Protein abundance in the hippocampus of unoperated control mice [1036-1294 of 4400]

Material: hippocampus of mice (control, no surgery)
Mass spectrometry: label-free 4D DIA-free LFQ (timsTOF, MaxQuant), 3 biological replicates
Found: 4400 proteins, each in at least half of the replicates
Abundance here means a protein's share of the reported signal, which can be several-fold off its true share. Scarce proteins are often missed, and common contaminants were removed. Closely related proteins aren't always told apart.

| rank | gene | name | abundance (%) |
| --- | --- | --- | --- |
| 1036 | Acot13 | Acyl-coenzyme A thioesterase 13 | 0.014 |
| 1037 | Nptx1 | Neuronal pentraxin-1 | 0.014 |
| 1038 | Ubxn6 | UBX domain-containing protein 6 | 0.014 |
| 1039 | Nckipsd | NCK-interacting protein with SH3 domain | 0.014 |
| 1040 | Hras | GTPase HRas | 0.014 |
| 1041 | Slc44a1 | Choline transporter-like protein 1 | 0.014 |
| 1042 | Plcl1 | Inactive phospholipase C-like protein 1 | 0.014 |
| 1043 | Arf6 | ADP-ribosylation factor 6 | 0.014 |
| 1044 | Auh | Methylglutaconyl-CoA hydratase, mitochondrial | 0.014 |
| 1045 | Ppme1 | Protein phosphatase methylesterase 1 | 0.014 |
| 1046 | Bag6 | Large proline-rich protein BAG6 | 0.014 |
| 1047 | Pip4k2b | Phosphatidylinositol 5-phosphate 4-kinase type-2 beta | 0.014 |
| 1048 | Psmd5 | 26S proteasome non-ATPase regulatory subunit 5 | 0.014 |
| 1049 | Gpx4 | Phospholipid hydroperoxide glutathione peroxidase GPX4 | 0.014 |
| 1050 | Ehd1 | EH domain-containing protein 1 | 0.014 |
| 1051 | Prkar1a | cAMP-dependent protein kinase type I-alpha regulatory subunit | 0.014 |
| 1052 | Ruvbl1 | RuvB-like 1 | 0.014 |
| 1053 | Abi2 | Abl interactor 2 | 0.014 |
| 1054 | Rpl30 | Large ribosomal subunit protein eL30 | 0.014 |
| 1055 | Adss2 | Adenylosuccinate synthetase isozyme 2 | 0.014 |
| 1056 | Farsb | Phenylalanine--tRNA ligase beta subunit | 0.014 |
| 1057 | Cd47 | Leukocyte surface antigen CD47 | 0.014 |
| 1058 | Myo6 | Unconventional myosin-VI | 0.014 |
| 1059 | Ptges3 | Prostaglandin E synthase 3 | 0.014 |
| 1060 | Cbx3 | Chromobox protein homolog 3 | 0.014 |
| 1061 | Rhot1 | Mitochondrial Rho GTPase 1 | 0.014 |
| 1062 | Blmh | Bleomycin hydrolase | 0.014 |
| 1063 | C2cd2l | Phospholipid transfer protein C2CD2L | 0.014 |
| 1064 | Srsf7 | Serine/arginine-rich splicing factor 7 | 0.014 |
| 1065 | Gna13 | Guanine nucleotide-binding protein subunit alpha-13 | 0.014 |
| 1066 | Grin2a | Glutamate receptor ionotropic, NMDA 2A | 0.014 |
| 1067 | Psip1 | PC4 and SFRS1-interacting protein | 0.014 |
| 1068 | Rps2 | Small ribosomal subunit protein uS5 | 0.014 |
| 1069 | Ppib | Peptidyl-prolyl cis-trans isomerase B | 0.013 |
| 1070 | Vat1 | Synaptic vesicle membrane protein VAT-1 homolog | 0.013 |
| 1071 | Bcat1 | Branched-chain-amino-acid aminotransferase, cytosolic | 0.013 |
| 1072 | Hibch | 3-hydroxyisobutyryl-CoA hydrolase, mitochondrial | 0.013 |
| 1073 | Ndufb6 | NADH dehydrogenase [ubiquinone] 1 beta subcomplex subunit 6 | 0.013 |
| 1074 | Omg | Oligodendrocyte-myelin glycoprotein | 0.013 |
| 1075 | Nf1 | Neurofibromin | 0.013 |
| 1076 | Plxna1 | Plexin-A1 | 0.013 |
| 1077 | Clu | Clusterin | 0.013 |
| 1078 | Sec31a | Protein transport protein Sec31A | 0.013 |
| 1079 | Tnks1bp1 | 182 kDa tankyrase-1-binding protein | 0.013 |
| 1080 | Ubr4 | E3 ubiquitin-protein ligase UBR4 | 0.013 |
| 1081 | Agap3 | Arf-GAP with GTPase, ANK repeat and PH domain-containing protein 3 | 0.013 |
| 1082 | Cdc37 | Hsp90 co-chaperone Cdc37 | 0.013 |
| 1083 | Ilf3 | Interleukin enhancer-binding factor 3 | 0.013 |
| 1084 | Hnrnpdl | Heterogeneous nuclear ribonucleoprotein D-like | 0.013 |
| 1085 | Dynlrb1 | Dynein light chain roadblock-type 1 | 0.013 |
| 1086 | Snrnp200 | U5 small nuclear ribonucleoprotein 200 kDa helicase | 0.013 |
| 1087 | Gabrb3 | Gamma-aminobutyric acid receptor subunit beta-3 | 0.013 |
| 1088 | Elmo2 | Engulfment and cell motility protein 2 | 0.013 |
| 1089 | Skt | Sickle tail protein | 0.013 |
| 1090 | Alg2 | Alpha-1,3/1,6-mannosyltransferase ALG2 | 0.013 |
| 1091 | Prepl | Prolyl endopeptidase-like | 0.013 |
| 1092 | Brk1 | Protein BRICK1 | 0.013 |
| 1093 | Clic4 | Chloride intracellular channel protein 4 | 0.013 |
| 1094 | Mapre1 | Microtubule-associated protein RP/EB family member 1 | 0.013 |
| 1095 | Pspc1 | Paraspeckle component 1 | 0.013 |
| 1096 | Dlgap4 | Disks large-associated protein 4 | 0.013 |
| 1097 | Dync1li2 | Cytoplasmic dynein 1 light intermediate chain 2 | 0.013 |
| 1098 | Vcpip1 | Deubiquitinating protein VCPIP1 | 0.013 |
| 1099 | Rgs7 | Regulator of G-protein signaling 7 | 0.013 |
| 1100 | Rps8 | Small ribosomal subunit protein eS8 | 0.013 |
| 1101 | Arfgap1 | ADP-ribosylation factor GTPase-activating protein 1 | 0.013 |
| 1102 | Adgrl1 | Adhesion G protein-coupled receptor L1 | 0.013 |
| 1103 | Vamp1 | Vesicle-associated membrane protein 1 | 0.013 |
| 1104 | Rab3b | Ras-related protein Rab-3B | 0.013 |
| 1105 | Exoc4 | Exocyst complex component 4 | 0.013 |
| 1106 | Hmox2 | Heme oxygenase 2 | 0.013 |
| 1107 | Rogdi | Protein rogdi homolog | 0.013 |
| 1108 | Kiaa0513 | Uncharacterized protein KIAA0513 | 0.013 |
| 1109 | Ykt6 | Synaptobrevin homolog YKT6 | 0.013 |
| 1110 | Por | NADPH--cytochrome P450 reductase | 0.013 |
| 1111 | Hdlbp | Vigilin | 0.013 |
| 1112 | Rnf40 | E3 ubiquitin-protein ligase BRE1B | 0.013 |
| 1113 | Aldh1a1 | Aldehyde dehydrogenase 1A1 | 0.013 |
| 1114 | Abhd12 | Lysophosphatidylserine lipase ABHD12 | 0.013 |
| 1115 | Lgalsl | Galectin-related protein | 0.013 |
| 1116 | Cacna1e | Voltage-dependent R-type calcium channel subunit alpha-1E | 0.013 |
| 1117 | Mcu | Calcium uniporter protein, mitochondrial | 0.013 |
| 1118 | Rars1 | Arginine--tRNA ligase, cytoplasmic | 0.013 |
| 1119 | Setd7 | Histone-lysine N-methyltransferase SETD7 | 0.013 |
| 1120 | Dclk2 | Serine/threonine-protein kinase DCLK2 | 0.013 |
| 1121 | Pnp | Purine nucleoside phosphorylase | 0.013 |
| 1122 | Grb2 | Growth factor receptor-bound protein 2 | 0.013 |
| 1123 | Gmfb | Glia maturation factor beta | 0.013 |
| 1124 | Rpl14 | Large ribosomal subunit protein eL14 | 0.013 |
| 1125 | Psmd4 | 26S proteasome non-ATPase regulatory subunit 4 | 0.013 |
| 1126 | Ppfia2 | Liprin-alpha-2 | 0.013 |
| 1127 | Mgst3 | Glutathione S-transferase 3, mitochondrial | 0.013 |
| 1128 | Gna11 | Guanine nucleotide-binding protein subunit alpha-11 | 0.013 |
| 1129 | Fech | Ferrochelatase, mitochondrial | 0.013 |
| 1130 | Rnpep | Aminopeptidase B | 0.013 |
| 1131 | Ppa2 | Inorganic pyrophosphatase 2, mitochondrial | 0.013 |
| 1132 | Mapk8ip3 | C-Jun-amino-terminal kinase-interacting protein 3 | 0.013 |
| 1133 | Uqcrq | Cytochrome b-c1 complex subunit 8 | 0.013 |
| 1134 | Enpp6 | Glycerophosphocholine cholinephosphodiesterase ENPP6 | 0.013 |
| 1135 | Plaa | Phospholipase A-2-activating protein | 0.013 |
| 1136 | Reep5 | Receptor expression-enhancing protein 5 | 0.013 |
| 1137 | G3bp2 | Ras GTPase-activating protein-binding protein 2 | 0.013 |
| 1138 | Eif4b | Eukaryotic translation initiation factor 4B | 0.013 |
| 1139 | Diras2 | GTP-binding protein Di-Ras2 | 0.013 |
| 1140 | Lars1 | Leucine--tRNA ligase, cytoplasmic | 0.012 |
| 1141 | Gltp | Glycolipid transfer protein | 0.012 |
| 1142 | Tbc1d24 | TBC1 domain family member 24 | 0.012 |
| 1143 | Acot9 | Acyl-coenzyme A thioesterase 9, mitochondrial | 0.012 |
| 1144 | Rps11 | Small ribosomal subunit protein uS17 | 0.012 |
| 1145 | Sec22b | Vesicle-trafficking protein SEC22b | 0.012 |
| 1146 | Ap1m1 | AP-1 complex subunit mu-1 | 0.012 |
| 1147 | Pde1b | Dual specificity calcium/calmodulin-dependent 3',5'-cyclic nucleotide phosphodiesterase 1B | 0.012 |
| 1148 | Faah | Fatty-acid amide hydrolase 1 | 0.012 |
| 1149 | Camk2d | Calcium/calmodulin-dependent protein kinase type II subunit delta | 0.012 |
| 1150 | Hnrnpll | Heterogeneous nuclear ribonucleoprotein L-like | 0.012 |
| 1151 | Mff | Mitochondrial fission factor | 0.012 |
| 1152 | Xpo7 | Exportin-7 | 0.012 |
| 1153 | Csnk2a2 | Casein kinase II subunit alpha' | 0.012 |
| 1154 | Cst3 | Cystatin-C | 0.012 |
| 1155 | Tecpr1 | Tectonin beta-propeller repeat-containing protein 1 | 0.012 |
| 1156 | Oat | Ornithine aminotransferase, mitochondrial | 0.012 |
| 1157 | Chchd6 | MICOS complex subunit Mic25 | 0.012 |
| 1158 | Chmp4b | Charged multivesicular body protein 4b | 0.012 |
| 1159 | Gps1 | COP9 signalosome complex subunit 1 | 0.012 |
| 1160 | Elob | Elongin-B | 0.012 |
| 1161 | Wipf3 | WAS/WASL-interacting protein family member 3 | 0.012 |
| 1162 | Pzp | Pregnancy zone protein | 0.012 |
| 1163 | Vps29 | Vacuolar protein sorting-associated protein 29 | 0.012 |
| 1164 | Flna | Filamin-A | 0.012 |
| 1165 | Cotl1 | Coactosin-like protein | 0.012 |
| 1166 | Aco1 | Cytoplasmic aconitate hydratase | 0.012 |
| 1167 | Ttc7b | Tetratricopeptide repeat protein 7B | 0.012 |
| 1168 | Pex5l | PEX5-related protein | 0.012 |
| 1169 | Eif2s3x | Eukaryotic translation initiation factor 2 subunit 3, X-linked | 0.012 |
| 1170 | Osbpl1a | Oxysterol-binding protein-related protein 1 | 0.012 |
| 1171 | Cep170b | Centrosomal protein of 170 kDa protein B | 0.012 |
| 1172 | Ociad1 | OCIA domain-containing protein 1 | 0.012 |
| 1173 | Psmc6 | 26S proteasome regulatory subunit 10B | 0.012 |
| 1174 | Cd82 | CD82 antigen | 0.012 |
| 1175 | Myh14 | Myosin-14 | 0.012 |
| 1176 | Rab3gap1 | Rab3 GTPase-activating protein catalytic subunit | 0.012 |
| 1177 | Cpd | Carboxypeptidase D | 0.012 |
| 1178 | Pcyox1 | Prenylcysteine oxidase 1 | 0.012 |
| 1179 | Ruvbl2 | RuvB-like 2 | 0.012 |
| 1180 | Eif3b | Eukaryotic translation initiation factor 3 subunit B | 0.012 |
| 1181 | Ntrk2 | BDNF/NT-3 growth factors receptor | 0.012 |
| 1182 | Nap1l4 | Nucleosome assembly protein 1-like 4 | 0.012 |
| 1183 | Endod1 | Endonuclease domain-containing 1 protein | 0.012 |
| 1184 | Rps20 | Small ribosomal subunit protein uS10 | 0.012 |
| 1185 | Cspg5 | Chondroitin sulfate proteoglycan 5 | 0.012 |
| 1186 | Rgs12 | Regulator of G-protein signaling 12 | 0.012 |
| 1187 | Kgd4 | Alpha-ketoglutarate dehydrogenase component 4 | 0.012 |
| 1188 | Stx12 | Syntaxin-12 | 0.012 |
| 1189 | Tecr | Very-long-chain enoyl-CoA reductase | 0.012 |
| 1190 | Rab5b | Ras-related protein Rab-5B | 0.012 |
| 1191 | Serbp1 | SERPINE1 mRNA-binding protein 1 | 0.012 |
| 1192 | Nudt3 | Diphosphoinositol polyphosphate phosphohydrolase 1 | 0.012 |
| 1193 | Stam | Signal transducing adapter molecule 1 | 0.012 |
| 1194 | Ddost | Dolichyl-diphosphooligosaccharide--protein glycosyltransferase 48 kDa subunit | 0.012 |
| 1195 | Rab18 | Ras-related protein Rab-18 | 0.012 |
| 1196 | Cpne7 | Copine-7 | 0.012 |
| 1197 | Timm9 | Mitochondrial import inner membrane translocase subunit Tim9 | 0.012 |
| 1198 | Gpc1 | Glypican-1 | 0.012 |
| 1199 | Kcnma1 | Calcium-activated potassium channel subunit alpha-1 | 0.012 |
| 1200 | Selenbp1/Selenbp2 | Methanethiol oxidase | 0.012 |
| 1201 | Ak5 | Adenylate kinase isoenzyme 5 | 0.012 |
| 1202 | Eif4a1 | Eukaryotic initiation factor 4A-I | 0.012 |
| 1203 | Hp1bp3 | Heterochromatin protein 1-binding protein 3 | 0.012 |
| 1204 | Sgta | Small glutamine-rich tetratricopeptide repeat-containing protein alpha | 0.012 |
| 1205 | Mpc2 | Mitochondrial pyruvate carrier 2 | 0.012 |
| 1206 | Cntnap2 | Contactin-associated protein-like 2 | 0.012 |
| 1207 | Lxn | Latexin | 0.012 |
| 1208 | Ppp2r5e | Serine/threonine-protein phosphatase 2A 56 kDa regulatory subunit epsilon isoform | 0.012 |
| 1209 | Lypla2 | Acyl-protein thioesterase 2 | 0.012 |
| 1210 | Gripap1 | GRIP1-associated protein 1 | 0.012 |
| 1211 | Cep170 | Centrosomal protein of 170 kDa | 0.012 |
| 1212 | Slc1a4 | Neutral amino acid transporter A | 0.012 |
| 1213 | Unc13a | Protein unc-13 homolog A | 0.011 |
| 1214 | Esd | S-formylglutathione hydrolase | 0.011 |
| 1215 | Acadvl | Very long-chain specific acyl-CoA dehydrogenase, mitochondrial | 0.011 |
| 1216 | Rdx | Radixin | 0.011 |
| 1217 | Rps15a | Small ribosomal subunit protein uS8 | 0.011 |
| 1218 | Slk | STE20-like serine/threonine-protein kinase | 0.011 |
| 1219 | Mars1 | Methionine--tRNA ligase, cytoplasmic | 0.011 |
| 1220 | Adcy9 | Adenylate cyclase type 9 | 0.011 |
| 1221 | Iars1 | Isoleucine--tRNA ligase, cytoplasmic | 0.011 |
| 1222 | Glg1 | Golgi apparatus protein 1 | 0.011 |
| 1223 | G6pdx | Glucose-6-phosphate 1-dehydrogenase X | 0.011 |
| 1224 | Osbp | Oxysterol-binding protein 1 | 0.011 |
| 1225 | Arpc5l | Actin-related protein 2/3 complex subunit 5-like protein | 0.011 |
| 1226 | Stxbp5 | Syntaxin-binding protein 5 | 0.011 |
| 1227 | Rab21 | Ras-related protein Rab-21 | 0.011 |
| 1228 | Tomm22 | Mitochondrial import receptor subunit TOM22 homolog | 0.011 |
| 1229 | Pitpnm2 | Membrane-associated phosphatidylinositol transfer protein 2 | 0.011 |
| 1230 | Ndufs7 | NADH dehydrogenase [ubiquinone] iron-sulfur protein 7, mitochondrial | 0.011 |
| 1231 | Farsa | Phenylalanine--tRNA ligase alpha subunit | 0.011 |
| 1232 | Ncs1 | Neuronal calcium sensor 1 | 0.011 |
| 1233 | Adam11 | Disintegrin and metalloproteinase domain-containing protein 11 | 0.011 |
| 1234 | Snph | Syntaphilin | 0.011 |
| 1235 | Tars1 | Threonine--tRNA ligase 1, cytoplasmic | 0.011 |
| 1236 | Dock4 | Dedicator of cytokinesis protein 4 | 0.011 |
| 1237 | Mtch1 | Mitochondrial carrier homolog 1 | 0.011 |
| 1238 | Sult4a1 | Sulfotransferase 4A1 | 0.011 |
| 1239 | Hsd17b4 | Peroxisomal multifunctional enzyme type 2 | 0.011 |
| 1240 | Psma4 | Proteasome subunit alpha type-4 | 0.011 |
| 1241 | Hsd17b12 | Very-long-chain 3-oxoacyl-CoA reductase | 0.011 |
| 1242 | Elavl1 | ELAV-like protein 1 | 0.011 |
| 1243 | Rgs14 | Regulator of G-protein signaling 14 | 0.011 |
| 1244 | Lingo1 | Leucine-rich repeat and immunoglobulin-like domain-containing nogo receptor-interacting protein 1 | 0.011 |
| 1245 | Trap1 | Heat shock protein 75 kDa, mitochondrial | 0.011 |
| 1246 | Fis1 | Mitochondrial fission 1 protein | 0.011 |
| 1247 | Clasp1 | CLIP-associating protein 1 | 0.011 |
| 1248 | Eci1 | Enoyl-CoA delta isomerase 1, mitochondrial | 0.011 |
| 1249 | Aldh1b1 | Aldehyde dehydrogenase X, mitochondrial | 0.011 |
| 1250 | Dnm2 | Dynamin-2 | 0.011 |
| 1251 | Rpl8 | Large ribosomal subunit protein uL2 | 0.011 |
| 1252 | Chordc1 | Cysteine and histidine-rich domain-containing protein 1 | 0.011 |
| 1253 | Abhd6 | Monoacylglycerol lipase ABHD6 | 0.011 |
| 1254 | Acsl1 | Long-chain-fatty-acid--CoA ligase 1 | 0.011 |
| 1255 | Map2k4 | Dual specificity mitogen-activated protein kinase kinase 4 | 0.011 |
| 1256 | Ap1g1 | AP-1 complex subunit gamma-1 | 0.011 |
| 1257 | Hook3 | Protein Hook homolog 3 | 0.011 |
| 1258 | Rpn2 | Dolichyl-diphosphooligosaccharide--protein glycosyltransferase subunit 2 | 0.011 |
| 1259 | Vps45 | Vacuolar protein sorting-associated protein 45 | 0.011 |
| 1260 | Picalm | Phosphatidylinositol-binding clathrin assembly protein | 0.011 |
| 1261 | Nptxr | Neuronal pentraxin receptor | 0.011 |
| 1262 | Rabgap1 | Rab GTPase-activating protein 1 | 0.011 |
| 1263 | Necab2 | N-terminal EF-hand calcium-binding protein 2 | 0.011 |
| 1264 | Astn1 | Astrotactin-1 | 0.011 |
| 1265 | Tomm34 | Mitochondrial import receptor subunit TOM34 | 0.011 |
| 1266 | Qars1 | Glutamine--tRNA ligase | 0.011 |
| 1267 | Tomm40 | Mitochondrial import receptor subunit TOM40 homolog | 0.011 |
| 1268 | Cul5 | Cullin-5 | 0.011 |
| 1269 | Scn2b | Sodium channel regulatory subunit beta-2 | 0.011 |
| 1270 | Syt7 | Synaptotagmin-7 | 0.011 |
| 1271 | Trim9 | E3 ubiquitin-protein ligase TRIM9 | 0.011 |
| 1272 | Gspt1 | Eukaryotic peptide chain release factor GTP-binding subunit ERF3A | 0.011 |
| 1273 | Them4 | Acyl-coenzyme A thioesterase THEM4 | 0.011 |
| 1274 | Hnrnpab | Heterogeneous nuclear ribonucleoprotein A/B | 0.011 |
| 1275 | Ndrg4 | Protein NDRG4 | 0.011 |
| 1276 | Acsf2 | Medium-chain acyl-CoA ligase ACSF2, mitochondrial | 0.011 |
| 1277 | Hcn1 | Potassium/sodium hyperpolarization-activated cyclic nucleotide-gated channel 1 | 0.011 |
| 1278 | Upf1 | Regulator of nonsense transcripts 1 | 0.011 |
| 1279 | Acaa1a/Acaa1b | 3-ketoacyl-CoA thiolase A, peroxisomal | 0.011 |
| 1280 | Rpl23a | Large ribosomal subunit protein uL23 | 0.011 |
| 1281 | Slc2a1 | Solute carrier family 2, facilitated glucose transporter member 1 | 0.011 |
| 1282 | Pitpnm1 | Membrane-associated phosphatidylinositol transfer protein 1 | 0.011 |
| 1283 | Gabbr2 | Gamma-aminobutyric acid type B receptor subunit 2 | 0.011 |
| 1284 | Slc25a23 | Mitochondrial adenyl nucleotide antiporter SLC25A23 | 0.011 |
| 1285 | Sacm1l | Phosphatidylinositol-3-phosphatase SAC1 | 0.011 |
| 1286 | Dync1i2 | Cytoplasmic dynein 1 intermediate chain 2 | 0.011 |
| 1287 | Nudc | Nuclear migration protein nudC | 0.011 |
| 1288 | Trim3 | Tripartite motif-containing protein 3 | 0.011 |
| 1289 | Rps14 | Small ribosomal subunit protein uS11 | 0.011 |
| 1290 | Sh3bgrl | Adapter Sh3bgrl | 0.011 |
| 1291 | Fkbp8 | Peptidyl-prolyl cis-trans isomerase FKBP8 | 0.011 |
| 1292 | Phactr1 | Phosphatase and actin regulator 1 | 0.01 |
| 1293 | Kars1 | Lysine--tRNA ligase | 0.01 |
| 1294 | Olfm1 | Noelin | 0.01 |